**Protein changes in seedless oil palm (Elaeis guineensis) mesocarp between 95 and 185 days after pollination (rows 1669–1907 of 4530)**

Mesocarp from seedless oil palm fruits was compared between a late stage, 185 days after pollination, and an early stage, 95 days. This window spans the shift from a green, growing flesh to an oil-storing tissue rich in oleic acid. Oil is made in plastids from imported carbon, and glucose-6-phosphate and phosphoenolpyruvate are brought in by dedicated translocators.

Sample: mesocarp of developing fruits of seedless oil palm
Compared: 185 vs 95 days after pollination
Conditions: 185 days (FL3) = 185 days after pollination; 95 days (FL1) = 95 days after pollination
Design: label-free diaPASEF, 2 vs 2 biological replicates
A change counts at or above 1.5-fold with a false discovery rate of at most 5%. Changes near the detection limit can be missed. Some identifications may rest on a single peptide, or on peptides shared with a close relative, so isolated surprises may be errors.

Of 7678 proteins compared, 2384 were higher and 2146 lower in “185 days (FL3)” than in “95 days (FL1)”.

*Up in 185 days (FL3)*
ncbi_105041350 (XP_010916592.1 alpha carbonic anhydrase 7) [3.3x, 2/2 agree]
ncbi_105057797 (XP_010938798.1 BI1-like protein) [3.3x, 2/2 agree]
ncbi_105041729 (XP_010917039.1 60S ribosomal protein L7-2) [3.3x, 2/2 agree]
ncbi_105058025 (XP_010939091.1 aspartic proteinase-like protein 2 isoform X1) [3.3x, 2/2 agree]
ncbi_105047824 (XP_010925218.1 heme oxygenase 1, chloroplastic) [3.3x, 2/2 agree]
ncbi_105039062 (XP_010913343.1 pyrophosphate-energized vacuolar membrane proton pump) [3.3x, 2/2 agree]
ncbi_105054002 (XP_010933671.1 asparagine--tRNA ligase, chloroplastic/mitochondrial) [3.3x, 2/2 agree]
ncbi_105045942 (XP_010922691.1 peroxidase 4) [3.3x, 2/2 agree]
ncbi_105056821 (XP_010937450.1 copper-transporting ATPase PAA1, chloroplastic) [3.3x, 2/2 agree]
ncbi_105048511 (XP_010926163.1 aldehyde dehydrogenase family 2 member C4) [3.3x, 2/2 agree]
ncbi_105040792 (XP_010915789.1 3-methyl-2-oxobutanoate hydroxymethyltransferase 1, mitochondrial) [3.3x, 2/2 agree]
ncbi_105034564 (XP_010908075.2 syntaxin-22) [3.3x, 2/2 agree]
ncbi_105047185 (XP_010924300.1 pterin-4-alpha-carbinolamine dehydratase 2, mitochondrial isoform X1) [3.3x, 2/2 agree]
ncbi_105055493 (XP_010935634.1 protein ABCI7, chloroplastic) [3.3x, 2/2 agree]
ncbi_105060084 (XP_010941978.1 riboflavin biosynthesis protein PYRD, chloroplastic isoform X1) [3.3x, 2/2 agree]
ncbi_105051860 (XP_010930802.1 protein TPLATE isoform X1) [3.3x, 2/2 agree]
ncbi_105054145 (XP_010933889.1 peroxisomal membrane protein 11-5) [3.3x, 2/2 agree]
ncbi_105053607 (XP_029123017.1 3-ketoacyl-CoA thiolase 2, peroxisomal isoform X1) [3.3x, 2/2 agree]
ncbi_105036111 (XP_010910154.1 ARF guanine-nucleotide exchange factor GNOM) [3.3x, 2/2 agree]
ncbi_105052395 (XP_010931492.1 protein RETICULATA-RELATED 3, chloroplastic) [3.3x, 2/2 agree]
ncbi_105036717 (XP_010910760.1 1-deoxy-D-xylulose 5-phosphate reductoisomerase, chloroplastic, partial) [3.3x, 2/2 agree]
ncbi_105053480 (XP_010932966.1 ubiquitin carboxyl-terminal hydrolase 12 isoform X1) [3.3x, 2/2 agree]
ncbi_105047120 (XP_010924233.1 conserved oligomeric Golgi complex subunit 5) [3.3x, 2/2 agree]
ncbi_105057419 (XP_010938324.2 UDP-glycosyltransferase 91C1) [3.3x, 2/2 agree]
ncbi_105040265 (XP_010915023.1 acyl transferase 9) [3.3x, 2/2 agree]
ncbi_114913483 (XP_010911767.1 acyl-coenzyme A thioesterase 13) [3.3x, 2/2 agree]
ncbi_105056624 (XP_019710069.1 methyltransferase-like protein 7A) [3.3x, 2/2 agree]
ncbi_105046547 (XP_010923462.1 ylmG homolog protein 1-2, chloroplastic) [3.3x, 2/2 agree]
ncbi_105049538 (XP_010927511.1 probable LRR receptor-like serine/threonine-protein kinase At4g36180) [3.3x, 2/2 agree]
ncbi_105055644 (XP_010935851.1 short-chain dehydrogenase TIC 32, chloroplastic isoform X1) [3.3x, 2/2 agree]
ncbi_105036492 (XP_010910557.1 alcohol dehydrogenase 1) [3.3x, 2/2 agree]
ncbi_105048358 (XP_010925958.1 protein kish) [3.3x, 2/2 agree]
ncbi_105048926 (XP_010926723.1 uridine kinase-like protein 1, chloroplastic) [3.3x, 2/2 agree]
ncbi_105038525 (XP_010912657.1 cullin-associated NEDD8-dissociated protein 1) [3.3x, 2/2 agree]
ncbi_105038581 (XP_010912732.1 probable phosphoribosylformylglycinamidine synthase, chloroplastic/mitochondrial) [3.3x, 2/2 agree]
ncbi_105039049 (XP_019702627.1 PX domain-containing protein EREL1 isoform X1) [3.2x, 2/2 agree]
ncbi_105048551 (XP_010926197.1 aspartic proteinase oryzasin-1 isoform X1) [3.2x, 2/2 agree]
ncbi_105051917 (XP_010911056.2 CBS domain-containing protein CBSCBSPB3) [3.2x, 2/2 agree]
ncbi_105035210 (XP_010908972.1 importin-5 isoform X1) [3.2x, 2/2 agree]
ncbi_105058619 (XP_010939899.1 protein YIF1B-B isoform X1) [3.2x, 2/2 agree]
ncbi_105040303 (XP_010915075.1 dehydrogenase/reductase SDR family member 12) [3.2x, 2/2 agree]
ncbi_105045397 (XP_010921962.1 glutathione synthetase, chloroplastic isoform X1) [3.2x, 2/2 agree]
ncbi_105053458 (XP_010932918.2 LOW QUALITY PROTEIN: putative vesicle-associated membrane protein 726) [3.2x, 2/2 agree]
ncbi_105033313 (XP_019702168.1 LOW QUALITY PROTEIN: protein RETICULATA-RELATED 3, chloroplastic-like) [3.2x, 2/2 agree]
ncbi_105052424 (XP_010931522.1 dual specificity protein phosphatase 12) [3.2x, 2/2 agree]
ncbi_105036636 (XP_010910689.1 L-type lectin-domain containing receptor kinase S.4) [3.2x, 2/2 agree]
ncbi_105042216 (XP_010917641.1 chitinase 2-like) [3.2x, 2/2 agree]
ncbi_105058239 (XP_010939420.1 protein DCL homolog, chloroplastic) [3.2x, 2/2 agree]
ncbi_105032080 (XP_010904732.1 protein sym-1) [3.2x, 2/2 agree]
ncbi_105055428 (XP_010935535.1 peroxidase 10) [3.2x, 2/2 agree]
ncbi_105046823 (XP_010923854.3 CASP-like protein 2D1) [3.2x, 2/2 agree]
ncbi_105059436 (XP_010941031.1 uncharacterized protein LOC105059436) [3.2x, 2/2 agree]
ncbi_105048919 (XP_010926709.1 endoplasmic reticulum metallopeptidase 1) [3.2x, 2/2 agree]
ncbi_105053424 (XP_010932864.1 glutathione reductase, chloroplastic) [3.2x, 2/2 agree]
ncbi_105034134 (XP_010907485.1 uncharacterized protein LOC105034134) [3.2x, 2/2 agree]
ncbi_105041118 (XP_010916236.1 translocase of chloroplast 34, chloroplastic) [3.2x, 2/2 agree]
ncbi_105054236 (XP_010934016.1 protein TRANSPARENT TESTA GLABRA 1) [3.2x, 2/2 agree]
ncbi_105059458 (XP_010941056.1 peroxisomal acyl-coenzyme A oxidase 1) [3.2x, 2/2 agree]
ncbi_105054765 (XP_010934656.1 putative peroxisomal acyl-coenzyme A oxidase 1.2) [3.2x, 2/2 agree]
ncbi_105058993 (XP_010940406.1 protein ABCI7, chloroplastic) [3.2x, 2/2 agree]
ncbi_105051369 (XP_010930069.1 protein DETOXIFICATION 40 isoform X1) [3.2x, 2/2 agree]
ncbi_105044712 (XP_010920999.1 LIMR family protein Os06g0128200) [3.2x, 2/2 agree]
ncbi_105061510 (XP_010943875.1 protein TRIGALACTOSYLDIACYLGLYCEROL 4, chloroplastic isoform X1) [3.2x, 2/2 agree]
ncbi_105054295 (XP_010934095.3 uncharacterized protein LOC105054295) [3.2x, 2/2 agree]
ncbi_105058841 (XP_019710791.1 calmodulin isoform X1) [3.2x, 2/2 agree]
ncbi_105045756 (XP_010922440.1 protein GPR107) [3.1x, 2/2 agree]
ncbi_105049312 (XP_010927223.1 subtilisin-like protease SBT2.5) [3.1x, 2/2 agree]
ncbi_105039512 (XP_010913984.1 bifunctional aspartokinase/homoserine dehydrogenase 1, chloroplastic) [3.1x, 2/2 agree]
ncbi_105058759 (XP_010940096.1 protein RER1B) [3.1x, 2/2 agree]
ncbi_105040895 (XP_010915944.1 probable pectinesterase/pectinesterase inhibitor 34) [3.1x, 2/2 agree]
ncbi_105057485 (XP_019710414.1 thiamine pyrophosphokinase 1 isoform X1) [3.1x, 2/2 agree]
ncbi_105060872 (XP_010943028.1 prostaglandin reductase-3) [3.1x, 2/2 agree]
ncbi_105035054 (XP_010908786.1 LOW QUALITY PROTEIN: carbamoyl-phosphate synthase large chain, chloroplastic) [3.1x, 2/2 agree]
ncbi_105055634 (XP_010935833.1 vacuolar protein-sorting-associated protein 37 homolog 1) [3.1x, 2/2 agree]
ncbi_105048115 (XP_010925620.1 mitochondrial dicarboxylate/tricarboxylate transporter DTC) [3.1x, 2/2 agree]
ncbi_105053865 (XP_010933483.1 uncharacterized protein LOC105053865) [3.1x, 2/2 agree]
ncbi_105054909 (XP_010934852.1 methionine adenosyltransferase 2 subunit beta isoform X1) [3.1x, 2/2 agree]
ncbi_105047091 (XP_010924192.1 protein transport protein Sec24-like At3g07100) [3.1x, 2/2 agree]
ncbi_105055983 (XP_010936333.1 UDP-glucose 6-dehydrogenase 4) [3.1x, 2/2 agree]
ncbi_105045886 (XP_010922618.1 protein FLC EXPRESSOR) [3.1x, 2/2 agree]

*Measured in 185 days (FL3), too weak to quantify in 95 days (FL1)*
ncbi_105033909 (XP_010907187.1 alpha-1,3/1,6-mannosyltransferase ALG2) [2/2 replicates]
ncbi_105038582 (XP_010912736.1 senescence-specific cysteine protease SAG39) [2/2 replicates]
ncbi_105039582 (XP_010914077.1 uncharacterized protein LOC105039582) [2/2 replicates]
ncbi_105040879 (XP_010915920.1 glycosyltransferase-like At2g41451) [2/2 replicates]
ncbi_105038643 (XP_010912812.1 solute carrier family 35 member F1) [2/2 replicates]
ncbi_105047868 (XP_010925282.1 ABC transporter G family member 39 isoform X1) [2/2 replicates]
ncbi_105044017 (XP_010920089.3 monooxygenase 2-like) [2/2 replicates]
ncbi_105033594 (XP_010906759.1 1-acyl-sn-glycerol-3-phosphate acyltransferase PLS1) [2/2 replicates]
ncbi_105045839 (XP_010922563.1 U-box domain-containing protein 43 isoform X1) [2/2 replicates]
ncbi_105043108 (XP_019705454.1 LOW QUALITY PROTEIN: malonyl-coenzyme A:anthocyanin 3-O-glucoside-6''-O-malonyltransferase-like) [2/2 replicates]
ncbi_12079433 (YP_006073148.1 hypothetical protein RF2) [2/2 replicates]
ncbi_105033914 (XP_010907196.1 E3 ubiquitin-protein ligase At3g02290 isoform X1) [2/2 replicates]
ncbi_105040273 (XP_029120354.1 probable glutamate carboxypeptidase LAMP1 isoform X1) [2/2 replicates]
ncbi_105035314 (XP_010909144.1 probable aminotransferase ACS12) [2/2 replicates]
ncbi_105032901 (XP_010905793.1 cinnamoyl-CoA reductase 2) [2/2 replicates]
ncbi_105050063 (XP_010928218.1 uncharacterized protein LOC105050063 isoform X1) [2/2 replicates]
ncbi_105060924 (XP_010943105.1 gamma-glutamylcyclotransferase 2-3 isoform X1) [2/2 replicates]
ncbi_105033042 (XP_010905990.1 uncharacterized protein LOC105033042) [2/2 replicates]
ncbi_105047536 (XP_029121104.1 acidic endochitinase) [2/2 replicates]
ncbi_105042446 (XP_010917967.1 target of rapamycin complex subunit LST8 isoform X1) [2/2 replicates]
ncbi_105032880 (XP_010905767.1 ASC1-like protein 1 isoform X1) [2/2 replicates]
ncbi_105047094 (XP_010924199.1 probable transmembrane ascorbate ferrireductase 2 isoform X1) [2/2 replicates]
ncbi_105047088 (XP_010924186.1 oleosin 1) [2/2 replicates]
ncbi_105048914 (XP_010926704.1 probable inactive purple acid phosphatase 27) [2/2 replicates]
ncbi_105048924 (XP_010926719.1 conserved oligomeric Golgi complex subunit 2 isoform X1) [2/2 replicates]
ncbi_105040536 (XP_010915401.1 ABC transporter G family member 42) [2/2 replicates]
ncbi_105055222 (XP_010935288.1 probable galacturonosyltransferase 3 isoform X1) [2/2 replicates]
ncbi_105047827 (XP_010925221.1 nuclear pore complex protein NUP205 isoform X1) [2/2 replicates]
ncbi_105058061 (XP_010939140.1 flavonol 3-sulfotransferase-like) [2/2 replicates]
ncbi_105036949 (XP_010910966.1 reticuline oxidase) [2/2 replicates]
ncbi_105056004 (XP_010936366.1 probable ubiquitin conjugation factor E4) [2/2 replicates]
ncbi_105034711 (XP_010908267.1 dCTP pyrophosphatase 1) [2/2 replicates]
ncbi_105051224 (XP_010929851.1 dCTP pyrophosphatase 1) [2/2 replicates]
ncbi_105051678 (XP_010930514.1 chloride channel protein CLC-c) [2/2 replicates]
ncbi_105037409 (XP_010911380.1 enoyl-CoA delta isomerase 1, peroxisomal) [2/2 replicates]
ncbi_105059599 (XP_010941253.1 probable serine/threonine-protein kinase PBL19 isoform X1) [2/2 replicates]
ncbi_105042999 (XP_010918696.1 WD repeat-containing protein 3) [2/2 replicates]
ncbi_105055424 (XP_010935530.1 probable acyl-activating enzyme 5, peroxisomal) [2/2 replicates]
ncbi_105054966 (XP_010934935.1 probable polygalacturonase) [2/2 replicates]
ncbi_105053068 (XP_019709012.1 exocyst complex component EXO70B1) [2/2 replicates]
ncbi_105058249 (XP_010939432.1 protein TIC 22, chloroplastic isoform X1) [2/2 replicates]
ncbi_105040684 (XP_010915634.1 CTP synthase) [2/2 replicates]
ncbi_105052678 (XP_010931883.1 G-type lectin S-receptor-like serine/threonine-protein kinase At4g03230 isoform X1) [2/2 replicates]
ncbi_105045272 (XP_010921798.1 protein SRC2) [2/2 replicates]
ncbi_105061460 (XP_010943815.1 transcription factor SRM1) [2/2 replicates]
ncbi_105038761 (XP_010912950.1 sufE-like protein 2, chloroplastic) [2/2 replicates]
ncbi_105033677 (XP_010906873.1 transmembrane 9 superfamily member 9) [2/2 replicates]
ncbi_105041291 (XP_010916538.1 ABC transporter G family member 36-like isoform X2) [2/2 replicates]
ncbi_105054217 (XP_010933987.1 probable receptor-like protein kinase At5g24010) [2/2 replicates]
ncbi_105047165 (XP_010924276.1 3-ketoacyl-CoA synthase 4) [2/2 replicates]
ncbi_105036391 (XP_010910463.1 transcription repressor OFP13-like) [2/2 replicates]
ncbi_105050394 (XP_010928693.1 apoptosis-inducing factor homolog B) [2/2 replicates]
ncbi_105046826 (XP_010923865.1 probable ribose-5-phosphate isomerase 2) [2/2 replicates]
ncbi_105047886 (XP_029121249.1 uncharacterized protein LOC105047886 isoform X1) [2/2 replicates]
ncbi_105038123 (XP_010912122.1 ferrochelatase-1, chloroplastic) [2/2 replicates]
ncbi_105049721 (XP_010927760.1 protein NUCLEAR FUSION DEFECTIVE 4) [2/2 replicates]
ncbi_105053236 (XP_010932631.1 aluminum-activated malate transporter 9) [2/2 replicates]
ncbi_105060822 (XP_010942963.1 maltose excess protein 1-like, chloroplastic) [2/2 replicates]
ncbi_105046914 (XP_010923979.1 sulfhydryl oxidase 2 isoform X1) [2/2 replicates]
ncbi_105040836 (XP_010915847.1 protein PEROXIN-4 isoform X1) [2/2 replicates]
ncbi_105039619 (XP_010914131.1 4-coumarate--CoA ligase 1) [2/2 replicates]
ncbi_105053241 (XP_010932637.1 GDT1-like protein 5 isoform X1) [2/2 replicates]
ncbi_105041036 (XP_010916130.1 pathogen-related protein) [2/2 replicates]
ncbi_105056472 (XP_010936987.1 E3 ubiquitin-protein ligase BRE1-like 2 isoform X1) [2/2 replicates]
ncbi_105055188 (XP_010935239.1 O-fucosyltransferase 16 isoform X1) [2/2 replicates]
ncbi_105041093 (XP_010916197.1 uncharacterized protein LOC105041093) [2/2 replicates]
ncbi_105049276 (XP_010927178.1 cytochrome P450 CYP73A100) [2/2 replicates]
ncbi_105034202 (XP_010907559.1 snurportin-1 isoform X1) [2/2 replicates]
ncbi_105048013 (XP_010925496.1 K(+) efflux antiporter 4) [2/2 replicates]
ncbi_105051921 (XP_019708338.1 CBS domain-containing protein CBSCBSPB3) [2/2 replicates]
ncbi_105040122 (XP_010914807.1 pectin acetylesterase 12-like isoform X1) [2/2 replicates]
ncbi_105058186 (XP_010939334.1 branched-chain amino acid aminotransferase 2, chloroplastic) [2/2 replicates]
ncbi_105043491 (XP_010919352.1 transmembrane protein 120 homolog) [2/2 replicates]
ncbi_105055141 (XP_010935180.1 DNA-directed RNA polymerase II subunit 1) [2/2 replicates]
ncbi_105060752 (XP_010942886.1 coiled-coil domain-containing protein 22) [2/2 replicates]
ncbi_105046748 (XP_010923741.1 uncharacterized protein LOC105046748) [2/2 replicates]
ncbi_105053622 (XP_010933175.1 conserved oligomeric Golgi complex subunit 1 isoform X1) [2/2 replicates]
ncbi_105060869 (XP_010943022.2 LOW QUALITY PROTEIN: methionine aminopeptidase 1D, chloroplastic/mitochondrial) [2/2 replicates]
ncbi_105059124 (XP_010940643.1 ABC transporter B family member 1) [2/2 replicates]
ncbi_105038938 (XP_010913171.1 threonine--tRNA ligase, chloroplastic/mitochondrial 2 isoform X1) [2/2 replicates]

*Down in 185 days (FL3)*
ncbi_105057219 (XP_010938033.1 eukaryotic translation initiation factor 2 subunit beta) [3.4x, 2/2 agree]
ncbi_105038012 (XP_010911978.1 sm-like protein LSM3B isoform X1) [3.4x, 2/2 agree]
ncbi_105037431 (XP_019703374.1 LOW QUALITY PROTEIN: subtilisin-like protease SBT1.9) [3.4x, 2/2 agree]
ncbi_105039260 (XP_010913651.1 uncharacterized protein LOC105039260) [3.4x, 2/2 agree]
ncbi_105048661 (XP_029121465.1 LOW QUALITY PROTEIN: protein EMBRYO DEFECTIVE 514) [3.4x, 2/2 agree]
ncbi_105057969 (XP_010939016.1 serine carboxypeptidase-like 18) [3.3x, 2/2 agree]
ncbi_105044643 (XP_010920911.1 protein disulfide isomerase-like 5-1) [3.3x, 2/2 agree]
ncbi_105056859 (XP_010937494.1 uncharacterized protein LOC105056859) [3.3x, 2/2 agree]
ncbi_105038220 (XP_010912250.1 60S acidic ribosomal protein P2B) [3.3x, 2/2 agree]
ncbi_105059069 (XP_010940533.1 superoxide dismutase) [3.3x, 2/2 agree]
ncbi_105056200 (XP_010936615.1 uncharacterized protein LOC105056200) [3.3x, 2/2 agree]
ncbi_105047475 (XP_010924708.1 LOW QUALITY PROTEIN: gamma-glutamyl hydrolase 2) [3.3x, 2/2 agree]
ncbi_105050676 (XP_010929094.1 UDP-glycosyltransferase 71K1) [3.3x, 2/2 agree]
ncbi_105046906 (XP_010923958.1 early nodulin-like protein 3) [3.3x, 2/2 agree]
ncbi_105059146 (XP_010940704.1 heterogeneous nuclear ribonucleoprotein Q isoform X1) [3.3x, 2/2 agree]
ncbi_105033576 (XP_010906738.1 zinc finger CCCH domain-containing protein 55 isoform X1) [3.3x, 2/2 agree]
ncbi_105034082 (XP_010907407.1 metal tolerance protein 1) [3.3x, 2/2 agree]
ncbi_105050003 (XP_010928142.1 putative BPI/LBP family protein At1g04970) [3.3x, 2/2 agree]
ncbi_105050874 (XP_010929387.1 60S acidic ribosomal protein P3) [3.3x, 2/2 agree]
ncbi_105052517 (XP_010931650.1 translationally-controlled tumor protein homolog) [3.3x, 2/2 agree]
ncbi_105045582 (XP_010922230.1 uncharacterized protein LOC105045582 isoform X1) [3.3x, 2/2 agree]
ncbi_105057098 (XP_010937855.1 zinc finger CCCH domain-containing protein 33) [3.3x, 2/2 agree]
ncbi_105044352 (XP_019703706.2 uncharacterized protein LOC105044352 isoform X1) [3.3x, 2/2 agree]
ncbi_105044559 (XP_010920789.1 uncharacterized protein LOC105044559) [3.3x, 2/2 agree]
ncbi_105037218 (XP_010911210.1 probable aquaporin TIP1-1) [3.2x, 2/2 agree]
ncbi_105050632 (XP_010929026.1 protein FERTILITY RESTORER RF2, mitochondrial) [3.2x, 2/2 agree]
ncbi_105039479 (XP_010913943.1 chaperone protein dnaJ 6) [3.2x, 2/2 agree]
ncbi_105042577 (XP_010918164.1 glutathione S-transferase F11) [3.2x, 2/2 agree]
ncbi_105039017 (XP_010913296.1 nuclear transcription factor Y subunit B-4 isoform X1) [3.2x, 2/2 agree]
ncbi_105054276 (XP_010934070.2 LOW QUALITY PROTEIN: ribosome-binding factor PSRP1, chloroplastic) [3.2x, 2/2 agree]
ncbi_105047147 (XP_010924255.1 protease Do-like 1, chloroplastic) [3.2x, 2/2 agree]
ncbi_114913984 (XP_029119308.1 uncharacterized protein LOC114913984) [3.2x, 2/2 agree]
ncbi_105034676 (XP_010908258.1 uncharacterized protein LOC105034676 isoform X1) [3.2x, 2/2 agree]
ncbi_105053754 (XP_010933325.1 26S proteasome non-ATPase regulatory subunit 4 homolog isoform X1) [3.2x, 2/2 agree]
ncbi_105058722 (XP_010940044.1 40S ribosomal protein S18) [3.2x, 2/2 agree]
ncbi_105047626 (XP_010924940.1 60S ribosomal protein L28-2) [3.2x, 2/2 agree]
ncbi_105041866 (XP_019705023.1 peptidyl-prolyl cis-trans isomerase FKBP53 isoform X1) [3.2x, 2/2 agree]
ncbi_105050503 (XP_010928854.1 60S ribosomal protein L31) [3.2x, 2/2 agree]
ncbi_105036892 (XP_019703261.1 uncharacterized protein LOC105036892 isoform X1) [3.2x, 2/2 agree]
ncbi_105048092 (XP_010925588.1 uncharacterized protein LOC105048092) [3.2x, 2/2 agree]
ncbi_105032596 (XP_010905378.1 mitochondrial import inner membrane translocase subunit TIM10) [3.2x, 2/2 agree]
ncbi_105053194 (XP_010932578.1 uncharacterized protein LOC105053194) [3.2x, 2/2 agree]
ncbi_105042861 (XP_010918507.1 thylakoid lumenal 17.4 kDa protein, chloroplastic) [3.2x, 2/2 agree]
ncbi_105054822 (XP_010934725.1 V-type proton ATPase subunit F) [3.2x, 2/2 agree]
ncbi_105037632 (XP_010911575.3 SWI/SNF complex component SNF12 homolog, partial) [3.2x, 2/2 agree]
ncbi_105050966 (XP_010929499.1 multiple organellar RNA editing factor 8, chloroplastic/mitochondrial) [3.2x, 2/2 agree]
ncbi_105061050 (XP_019701498.1 NOI-like protein) [3.2x, 2/2 agree]
ncbi_105032845 (XP_010905725.1 histone H2A) [3.2x, 2/2 agree]
ncbi_105059650 (XP_010941332.1 mediator of RNA polymerase II transcription subunit 4) [3.2x, 2/2 agree]
ncbi_105047565 (XP_010924844.1 double-stranded RNA-binding protein 1 isoform X1) [3.1x, 2/2 agree]
ncbi_105061521 (XP_010943899.1 nucleolin isoform X1) [3.1x, 2/2 agree]
ncbi_105060421 (XP_010942404.1 NDR1/HIN1-like protein 12) [3.1x, 2/2 agree]
ncbi_105058569 (XP_010939871.1 uncharacterized protein LOC105058569 isoform X1) [3.1x, 2/2 agree]
ncbi_105053768 (XP_010933350.2 LOW QUALITY PROTEIN: CO(2)-response secreted protease) [3.1x, 2/2 agree]
ncbi_105060075 (XP_019711280.1 pathogenesis-related protein PRB1-3) [3.1x, 2/2 agree]
ncbi_105035477 (XP_010909347.1 thioredoxin-like protein HCF164, chloroplastic) [3.1x, 2/2 agree]
ncbi_105060153 (XP_010942060.1 putrescine hydroxycinnamoyltransferase 1) [3.1x, 2/2 agree]
ncbi_105035419 (XP_010909268.1 sm-like protein LSM2 isoform X1) [3.1x, 2/2 agree]
ncbi_105060693 (XP_010942799.1 eukaryotic translation initiation factor 3 subunit A) [3.1x, 2/2 agree]
ncbi_105056656 (XP_010937239.1 GRF1-interacting factor 2) [3.1x, 2/2 agree]
ncbi_105050994 (XP_010929535.1 nascent polypeptide-associated complex subunit beta) [3.1x, 2/2 agree]
ncbi_105052747 (XP_010931985.1 hydroxyproline O-arabinosyltransferase 3 isoform X1) [3.1x, 2/2 agree]
ncbi_105044486 (XP_010920706.1 psbP-like protein 1, chloroplastic isoform X1) [3.1x, 2/2 agree]
ncbi_105047653 (XP_010924984.1 protein decapping 5 isoform X1) [3.1x, 2/2 agree]
ncbi_105061041 (XP_010943275.1 UBP1-associated protein 2A) [3.1x, 2/2 agree]
ncbi_105048973 (XP_010926792.1 glutamic acid-rich protein isoform X1) [3.1x, 2/2 agree]
ncbi_105045364 (XP_010921922.2 acyl carrier protein 2, mitochondrial) [3.1x, 2/2 agree]
ncbi_105033644 (XP_010906829.1 cinnamoyl-CoA reductase 1) [3.1x, 2/2 agree]
ncbi_12079457 (YP_006073089.1 ATP synthase CF1 alpha subunit) [3.1x, 2/2 agree]
ncbi_105041680 (XP_010916974.1 putative MYST-like histone acetyltransferase 1 isoform X1) [3.1x, 2/2 agree]
ncbi_105056818 (XP_010937446.1 50S ribosomal protein L29, chloroplastic) [3.1x, 2/2 agree]
ncbi_105047314 (XP_010924490.1 probable protein arginine N-methyltransferase 1) [3.1x, 2/2 agree]
ncbi_105034443 (XP_029117467.1 serine carboxypeptidase 1) [3.1x, 2/2 agree]
ncbi_105039783 (XP_010914351.1 probable LRR receptor-like serine/threonine-protein kinase RKF3) [3.1x, 2/2 agree]
ncbi_105053618 (XP_010933166.1 putative ripening-related protein 2) [3.1x, 2/2 agree]
ncbi_105047333 (XP_010924524.1 uncharacterized protein LOC105047333 isoform X2) [3.1x, 2/2 agree]
ncbi_105032928 (XP_019705615.1 protein RETICULATA-RELATED 1, chloroplastic) [3.1x, 2/2 agree]
ncbi_105047039 (XP_010924125.1 DNA-binding protein DDB_G0278111) [3.1x, 2/2 agree]
ncbi_105036301 (XP_010910369.1 SUN domain-containing protein 4 isoform X1) [3.1x, 2/2 agree]